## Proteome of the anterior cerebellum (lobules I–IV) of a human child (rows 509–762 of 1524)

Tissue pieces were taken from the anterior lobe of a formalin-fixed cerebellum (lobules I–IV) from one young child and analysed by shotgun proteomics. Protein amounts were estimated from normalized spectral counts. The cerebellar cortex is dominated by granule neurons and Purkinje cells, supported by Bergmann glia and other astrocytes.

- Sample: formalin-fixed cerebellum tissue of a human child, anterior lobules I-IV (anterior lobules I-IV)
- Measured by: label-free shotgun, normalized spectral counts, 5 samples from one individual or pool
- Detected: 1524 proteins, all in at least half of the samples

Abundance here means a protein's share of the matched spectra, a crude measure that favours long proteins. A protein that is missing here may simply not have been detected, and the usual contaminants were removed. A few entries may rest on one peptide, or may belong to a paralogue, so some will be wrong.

509. UCHL1 — 0.05%
510. GOT2 — 0.05%
511. ACYP2 — 0.05%
512. PRDX4 — 0.05%
513. IGHM — 0.05%
514. ARRB1 — 0.05%
515. SLC1A2 — 0.05%
516. GABARAPL2 — 0.05%
517. CAPZA2 — 0.049%
518. EPDR1 — 0.049%
519. EZR — 0.049%
520. GYG1 — 0.049%
521. EIF4H — 0.049%
522. PFDN2 — 0.049%
523. ATP6V1H — 0.049%
524. SEPTIN3 — 0.049%
525. NAP1L4 — 0.049%
526. CNRIP1 — 0.049%
527. IMPA1 — 0.049%
528. LCP1 — 0.049%
529. HDGFL2 — 0.049%
530. NEDD8-MDP1 — 0.049%
531. FABP3 — 0.049%
532. SYP — 0.049%
533. PCSK1N — 0.049%
534. PRKACA — 0.049%
535. IGLON5 — 0.049%
536. PREP — 0.049%
537. CADM4 — 0.049%
538. PSMA2 — 0.049%
539. MGLL — 0.049%
540. PLS3 — 0.048%
541. AZGP1 — 0.048%
542. TRAPPC3 — 0.048%
543. CADM1 — 0.048%
544. RTN4 — 0.047%
545. RPLP2 — 0.047%
546. RHOA — 0.047%
547. ANP32A — 0.046%
548. IST1 — 0.046%
549. NPM1 — 0.046%
550. RPS15A — 0.046%
551. ANXA4 — 0.046%
552. XPO1 — 0.046%
553. SMPDL3B — 0.046%
554. RAB8B — 0.046%
555. RAN — 0.046%
556. ADO — 0.046%
557. DNAJC5 — 0.046%
558. DNM3 — 0.046%, found in 4 of 5
559. XRCC6 — 0.046%
560. NUDT21 — 0.046%
561. ATP1B3 — 0.045%
562. ALYREF — 0.045%
563. GPX1 — 0.045%
564. PTPA — 0.045%
565. PCNP — 0.045%
566. ACTR3 — 0.045%
567. AP2S1 — 0.045%
568. PLCB1 — 0.045%
569. NACA — 0.045%
570. HMGN2 — 0.045%
571. RAB35 — 0.045%
572. IGHA1 — 0.045%
573. HARS1 — 0.045%
574. MAP6 — 0.045%
575. DDAH2 — 0.045%
576. CAPZA1 — 0.045%
577. AGT — 0.045%
578. PSD3 — 0.045%
579. TPPP3 — 0.045%
580. SHANK1 — 0.045%
581. SARS1 — 0.044%
582. SNTA1 — 0.044%
583. PGD — 0.044%
584. CP — 0.042%
585. GRIA4 — 0.042%
586. FABP5 — 0.042%
587. ADD3 — 0.042%
588. CAMK2G — 0.042%
589. CRABP1 — 0.042%
590. CST3 — 0.042%
591. MARCKSL1 — 0.042%
592. ATP5MF-PTCD1 — 0.042%
593. CACNB4 — 0.042%
594. NHERF2 — 0.042%
595. MAG — 0.042%
596. HNRNPD — 0.042%
597. DAG1 — 0.042%
598. HPR — 0.042%, found in 3 of 5
599. SRSF1 — 0.041%
600. PGLS — 0.041%
601. DLG4 — 0.041%
602. TJP2 — 0.041%, found in 4 of 5
603. CLTB — 0.041%
604. CCT7 — 0.041%
605. PCDH1 — 0.041%
606. PLCB4 — 0.041%
607. LIN7C — 0.041%
608. HNRNPA3 — 0.041%
609. PLXNB1 — 0.041%, found in 4 of 5
610. UBE2V1 — 0.041%
611. GSTM2 — 0.041%
612. PITPNA — 0.041%
613. ENPP6 — 0.041%
614. HPCAL4 — 0.041%
615. SYNGR3 — 0.041%
616. VAT1 — 0.041%
617. BLVRA — 0.041%
618. RAB18 — 0.041%
619. DBN1 — 0.041%
620. GABBR1 — 0.041%
621. PGAM5 — 0.041%
622. RAP1B — 0.041%
623. HSPA4L — 0.04%
624. PPP2R5E — 0.04%
625. CALR — 0.04%
626. NRAS — 0.04%
627. PSMA4 — 0.04%
628. CADPS2 — 0.038%
629. NSFL1C — 0.038%
630. EIF4A1 — 0.038%
631. SEZ6L2 — 0.038%
632. NCCRP1 — 0.038%
633. GSTO1 — 0.038%
634. GNAQ — 0.038%
635. SNRPA — 0.038%
636. GRB2 — 0.038%
637. PACSIN1 — 0.038%
638. PDXK — 0.038%
639. PRKAR2A — 0.038%
640. RPS3 — 0.038%
641. HAPLN1 — 0.038%
642. PRELP — 0.038%
643. GGCT — 0.037%
644. HNRNPUL2-BSCL2 — 0.037%
645. RAB4A — 0.037%
646. ATP6AP1 — 0.037%
647. SHF — 0.037%
648. OXR1 — 0.037%
649. PSMB7 — 0.037%
650. VDAC3 — 0.037%
651. FARSA — 0.037%
652. CD44 — 0.037%
653. PTGFRN — 0.037%
654. PCBP1 — 0.037%
655. ARPC5L — 0.037%
656. KCTD8 — 0.037%
657. HUWE1 — 0.037%
658. RPL31 — 0.037%
659. FAM171A2 — 0.037%
660. SYNGR1 — 0.037%
661. LMTK3 — 0.037%
662. XPNPEP1 — 0.037%
663. PLP1 — 0.037%
664. IDH1 — 0.037%
665. PSMA6 — 0.037%
666. NDUFA6 — 0.037%
667. RPL38 — 0.037%
668. SNRPD1 — 0.037%
669. PSAT1 — 0.037%
670. PPP5C — 0.037%
671. RTN4R — 0.037%
672. NLGN2 — 0.037%
673. GLUL — 0.037%
674. EPS15L1 — 0.037%
675. MXRA7 — 0.037%
676. PPA1 — 0.037%
677. GMFB — 0.037%
678. LAMP2 — 0.037%
679. ARPC2 — 0.037%
680. CNTNAP2 — 0.037%, found in 4 of 5
681. DCLK2 — 0.037%
682. RAB37 — 0.037%
683. OTUB1 — 0.037%
684. ASAH1 — 0.037%
685. NT5E — 0.037%, found in 4 of 5
686. GRM2 — 0.036%
687. CLASP2 — 0.036%
688. UNC13A — 0.036%
689. RPS4X — 0.036%
690. PCYOX1 — 0.036%
691. MPP2 — 0.036%
692. COPS6 — 0.036%
693. CPNE6 — 0.036%
694. Uncharacterized protein (A0A3B3ITX4) — 0.036%
695. PABPC1 — 0.036%
696. IRGQ — 0.036%
697. CLTA — 0.034%
698. TMA7 — 0.034%
699. SFPQ — 0.034%
700. C3/C5 convertase (B4E1Z4) — 0.034%
701. SNRPN — 0.034%
702. AGRN — 0.034%
703. BLMH — 0.034%
704. MTCH2 — 0.034%
705. STXBP5 — 0.034%
706. CYB5R3 — 0.034%
707. DPYSL4 — 0.034%
708. ATIC — 0.034%
709. PSMD1 — 0.034%
710. FN3K — 0.034%
711. S100A9 — 0.033%
712. BCAM — 0.033%
713. VDAC1 — 0.033%
714. NDRG2 — 0.033%
715. PITHD1 — 0.033%
716. DCTN1 — 0.033%
717. PAFAH1B2 — 0.033%
718. ATP6V1C1 — 0.033%
719. NENF — 0.033%
720. PGM2 — 0.033%
721. CYRIB — 0.033%
722. DNAJB2 — 0.033%
723. KHDRBS1 — 0.033%
724. PDHA1 — 0.033%
725. NOVA1 — 0.033%
726. BAG6 — 0.033%
727. SERBP1 — 0.033%
728. TMPO — 0.033%
729. MAP1LC3B2 — 0.033%
730. AKR7A2 — 0.033%, found in 4 of 5
731. RCN1 — 0.033%
732. ATP6V1F — 0.033%
733. SNAP29 — 0.033%
734. CORO1C — 0.033%
735. PLCXD3 — 0.033%
736. S100A6 — 0.033%
737. APPL1 — 0.033%
738. Tetraspanin (B4E171) — 0.033%
739. OXCT1 — 0.033%
740. RAB5C — 0.033%, found in 4 of 5
741. WDR1 — 0.033%
742. CDH2 — 0.033%
743. CBX3 — 0.033%
744. FGB — 0.033%
745. FARSB — 0.033%
746. TMEM163 — 0.033%
747. PSMA5 — 0.033%
748. ISYNA1 — 0.033%
749. NDRG3 — 0.033%
750. ETFA — 0.033%
751. ADAM22 — 0.033%
752. SHISA6 — 0.033%
753. PAK1 — 0.033%
754. CKAP5 — 0.033%
755. ELAVL1 — 0.033%
756. RAC3 — 0.033%
757. GNG5 — 0.033%, found in 4 of 5
758. SFXN3 — 0.033%
759. CCT5 — 0.033%
760. CSTB — 0.033%
761. SNX12 — 0.033%
762. ATXN10 — 0.033%